COMTD1 Catechol-O-methyltransferase domain containing 1 in Gallus gallus [A0A8V0ZMG3]

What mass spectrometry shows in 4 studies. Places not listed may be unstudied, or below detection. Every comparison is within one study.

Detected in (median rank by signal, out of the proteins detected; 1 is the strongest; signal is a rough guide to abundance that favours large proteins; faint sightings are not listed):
- liver [rank 460 of 5300 (1 study)]
- brain [rank 2000 of 6300 (1 study)]
- chondrogenic micromass culture [rank 2800 of 5900 (1 study)]

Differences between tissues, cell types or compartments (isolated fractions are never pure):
- migrasomes (collagen) vs cell body [Gallus gallus embryo cells]: 2.2-fold higher (n=3)